PA5071 Ribosomal RNA small subunit methyltransferase E, Pseudomonas aeruginosa

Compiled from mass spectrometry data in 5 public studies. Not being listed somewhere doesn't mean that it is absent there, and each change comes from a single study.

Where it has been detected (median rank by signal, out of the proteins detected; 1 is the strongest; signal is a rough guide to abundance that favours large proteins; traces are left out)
* cultured cells (Pseudomonas aeruginosa with Pseudomonas phage WCHPA-P1) — #1900 of 3400 (1 study)
* cultured cells — #2200 of 3600 (4 studies, 1600 to 2800)
* cultured cells (Pseudomonas aeruginosa with Pseudomonas phage phiKZ) — #2300 of 3300 (1 study)